# DCTN3 Dynactin subunit 3 in Equus caballus

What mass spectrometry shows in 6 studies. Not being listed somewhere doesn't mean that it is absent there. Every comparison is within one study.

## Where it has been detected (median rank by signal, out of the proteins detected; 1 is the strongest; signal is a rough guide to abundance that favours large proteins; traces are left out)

superficial digital flexor tendon  #1200 of 4600 (1 study)
common digital extensor tendon  #1400 of 3800 (1 study)
deep digital flexor tendon  #1400 of 3900 (1 study)
articular cartilage  #1200 of 3000 (1 study)
myofibroblasts  #1500 of 3200 (1 study)
right ventricle  #1900 of 4600 (1 study)
left atrium  #1700 of 3800 (2 studies, 1600 to 1800)
right atrium  #1800 of 3900 (2 studies, 1800 to 1900)
left ventricle  #2000 of 4500 (1 study)
endometrium  #1400 of 2000 (1 study)